## Sowahb Ankyrin repeat domain-containing protein SOWAHB in Mus musculus

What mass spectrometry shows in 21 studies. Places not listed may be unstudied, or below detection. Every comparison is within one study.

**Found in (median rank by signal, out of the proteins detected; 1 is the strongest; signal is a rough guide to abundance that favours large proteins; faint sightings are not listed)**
• intestinal epithelial cells  rank 2000 of 7300 (1 study)
• colon epithelial cells  rank 3100 of 7300 (2 studies, 2900 to 3400)
• ileum  rank 2900 of 6100 (1 study)
• small intestine  rank 3200 of 6900 (1 study)
• kidney  rank 4000 of 9200 (2 studies, 2800 to 5200)
• intestinal crypts  rank 2700 of 4100 (1 study)
• brain  rank 4000 of 8300 (2 studies, 2700 to 5400)
• liver  rank 3800 of 7600 (4 studies, 3200 to 5000)
• proximal colon  rank 3600 of 5900 (1 study)
• intestine  rank 4100 of 7800 (2 studies, 3700 to 4500)
• colon epithelium (Mus musculus with Citrobacter rodentium)  rank 4000 of 6300 (1 study)
• colon  rank 5000 of 9400 (2 studies, 4400 to 5600)
• distal colon  rank 4000 of 6000 (1 study)

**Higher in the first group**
• liver of mice fed a choline-deficient, L-amino acid-defined, high-fat diet; CGI-58 ASO vs control ASO, both on CDAHFD: 1.5-fold (n=6)
• liver of male C57BL/6 mice; CCl4 vs olive oil control: 1.4-fold (n=3)
• liver of mice; liver-specific Lonp1 knockout vs wild type: 1.8-fold (n=3)
• cytoplasmic fraction of livers from 3-month-old C57BL/6 mice; hepatocyte-specific Atg7 knockout vs control: 10-fold
• mouse MH22a hepatoma cells; tirapazamine-resistant subline (kept in 5 µM tirapazamine) vs parental line: 1.5-fold (n=3)
• primary hepatocytes isolated from liver of adult male C57BL/6NTac mice and 2D-cultured vs liver of adult male C57BL/6NTac mice; 24 h 2D culture of primary hepatocytes vs whole liver: 3.1-fold (n=8)

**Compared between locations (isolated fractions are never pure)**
• Mus musculus; kidney vs brain: 1.3-fold lower (n=2)